Rattus norvegicus Mtfr1l, Mitochondrial fission regulator 1-like

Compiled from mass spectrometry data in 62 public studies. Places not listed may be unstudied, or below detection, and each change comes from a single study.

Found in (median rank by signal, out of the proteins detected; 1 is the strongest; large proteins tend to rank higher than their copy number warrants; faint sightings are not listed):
heart ventricle  no. 770 of 2100 (1 study)
atrial cardiomyocytes  no. 1100 of 4400 (1 study)
visual cortex  no. 770 of 1900 (1 study)
heart  no. 1200 of 4200 (9 studies, middle half 830 to 1600)
nucleus accumbens  no. 1500 of 5900 (2 studies, 1300 to 1700)
right ventricle  no. 1500 of 5300 (1 study)
trigeminal ganglion  no. 1600 of 4800 (1 study)
cardiomyocytes  no. 1400 of 3500 (4 studies, 630 to 3500)
left ventricle  no. 1800 of 5400 (1 study)
heart left ventricle  no. 1500 of 3300 (2 studies)
right atrium  no. 2000 of 5700 (1 study)
cardiac fibroblasts  no. 1400 of 2800 (1 study)
frontal cortex  no. 2100 of 5800 (2 studies, 1500 to 2600)
left atrium  no. 2100 of 5600 (1 study)
spermatids  no. 1800 of 4200 (1 study)
cerebral cortex  no. 1700 of 3900 (1 study)
brain  no. 1700 of 3600 (4 studies, 1200 to 2500)
medial amygdala  no. 1900 of 4500 (1 study)
spermatocytes  no. 1900 of 4300 (1 study)
neocortex  no. 1700 of 3300 (1 study)
cerebellum molecular layer  no. 2200 of 5100 (1 study)
cultured neuronal cells  no. 2500 of 6300 (1 study)
R28 cells  no. 2100 of 4200 (1 study)
medial prefrontal cortex  no. 2200 of 4500 (1 study)
cerebellar white matter  no. 2300 of 4900 (1 study)
hippocampus  no. 2200 of 4600 (8 studies, middle half 2000 to 2300)
kidney tubules  no. 2500 of 5900 (1 study)
spinal cord  no. 2500 of 5500 (2 studies, 1400 to 3500)
cortical neurons  no. 2400 of 4700 (1 study)
Sertoli cells  no. 2400 of 4400 (1 study)
liver  no. 2200 of 3600 (8 studies, middle half 1800 to 2300)
kidney  no. 3200 of 7300 (3 studies, 2900 to 3200)
bone marrow mesenchymal stromal cells  no. 3200 of 7300 (1 study)
INS-1 cells  no. 3000 of 5000 (1 study)
neurointermediate lobe of pituitary  no. 3600 of 7000 (1 study)
submandibular gland  no. 3000 of 4700 (1 study)
glomerulus  no. 3600 of 6200 (1 study)
INS-1E cells  no. 4600 of 10000 (1 study)
testis  no. 3900 of 5600 (1 study)
NR8383 cells  no. 4100 of 6000 (1 study)

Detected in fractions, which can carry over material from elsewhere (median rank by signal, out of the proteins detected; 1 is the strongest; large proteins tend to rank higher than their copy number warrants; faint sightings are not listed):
spermatids, manchette  no. 450 of 1700 (1 study)
INS-1E cells, membranes  no. 2400 of 9300 (1 study)

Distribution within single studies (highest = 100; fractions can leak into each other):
fractions of INS-1E cells: membranes 100, nucleus 77, whole 36, cytoplasm 6

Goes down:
liver of adult male Sprague-Dawley rats fed a standard diet | high-dose disulfiram vs control diet | 1.7× (n=8)
neonatal rat ventricular myocytes in culture | Tbx18 transduction vs GFP transduction | 1.4× (n=5)

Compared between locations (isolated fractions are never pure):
Rattus norvegicus INS-1E cells | cytoplasm vs total lysate | 9.1× lower (n=3)
Rattus norvegicus INS-1E cells | membrane fraction vs total lysate | 2.2× higher (n=3)
Rattus norvegicus INS-1E cells | nucleus vs total lysate | 1.9× higher (n=3)
Rattus norvegicus | skeletal muscle vs liver, both fresh frozen | 3.9× higher (n=4)
heart tissue of rats | right atrium vs right ventricle | 1.5× lower (n=3)

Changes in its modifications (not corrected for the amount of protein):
S107 phosphorylation (Q5XII9): differentiated rat L6 myotubes | DNP vs untreated | 10× higher (n=4)
S107 phosphorylation (Q5XII9): differentiated rat L6 myotubes | aripiprazole vs untreated | 6.5× higher (n=4)
S107 phosphorylation (Q5XII9): differentiated rat L6 myotubes | AICAR and A-769662 vs untreated | 3.8× higher (n=3)
S38 phosphorylation (Q5XII9): differentiated rat L6 myotubes | hyperosmotic stress vs untreated | 4.6× higher (n=3)